C17H20orf27 (Chromosome 17 C20orf27 homolog), Sus scrofa [A0A287AJN3]

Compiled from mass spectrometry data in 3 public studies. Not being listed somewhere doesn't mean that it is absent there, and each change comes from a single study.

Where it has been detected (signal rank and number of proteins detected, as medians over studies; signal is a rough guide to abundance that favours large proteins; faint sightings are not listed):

- lung — #2400 of 4600 (1 study)
- liver — #3000 of 5600 (1 study)

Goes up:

- 240 days vs 60 days of age [backfat of Ningxiang barrow pigs]: 1.4x (n=3)